## Homo sapiens Keratin, type II cuticular Hb3 (KRT83)

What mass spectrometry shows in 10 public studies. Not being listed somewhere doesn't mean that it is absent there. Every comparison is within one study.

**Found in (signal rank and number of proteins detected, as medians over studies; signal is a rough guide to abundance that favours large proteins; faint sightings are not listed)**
• hair  #9 of 340 (2 studies, 6 to 12)
• hair shaft  #11 of 440 (3 studies, 3 to 11)
• saliva (microbial community with Homo sapiens)  #270 of 1200 (2 studies, 250 to 300)
• sweat  #420 of 940 (1 study)
• melanoma  #3000 of 7300 (1 study)

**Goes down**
• Barrett's esophagus vs normal esophagus, in esophageal biopsies from humans: 15× (n=5)